== Trypanosoma cruzi TCDM_07712 (Tetratricopeptide repeat protein 21B) ==

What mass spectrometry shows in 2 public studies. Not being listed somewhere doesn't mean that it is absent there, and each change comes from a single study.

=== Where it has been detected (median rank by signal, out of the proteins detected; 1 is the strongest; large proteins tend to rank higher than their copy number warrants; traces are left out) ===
• cultured cells — rank 1300 of 3400 (2 studies, 1300 to 1400)
• cultured cells (Trypanosoma cruzi with Rattus norvegicus) — rank 1400 of 3100 (1 study)

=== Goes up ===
• Trypanosoma cruzi Sylvio X10 metacyclic trypomastigotes purified from culture vs Trypanosoma cruzi Sylvio X10 epimastigotes from axenic culture; metacyclic trypomastigotes vs epimastigotes: 1.5× (n=4)